Aedes aegypti histidine--tRNA ligase (5573411)

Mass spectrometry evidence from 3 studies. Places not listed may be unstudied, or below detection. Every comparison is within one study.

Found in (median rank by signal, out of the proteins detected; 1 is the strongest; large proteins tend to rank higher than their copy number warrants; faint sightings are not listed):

• embryo (Aedes aegypti with Wolbachia pipientis): rank 450 of 1000 (1 study)
• midgut: rank 820 of 2900 (1 study)
• Aag-2 cells: rank 620 of 1400 (1 study)
• Aag-2 cells (Aedes aegypti with Chikungunya virus): rank 640 of 1300 (1 study)

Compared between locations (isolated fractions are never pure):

• Aedes aegypti; early embryo vs testis: 2.4× higher (n=3)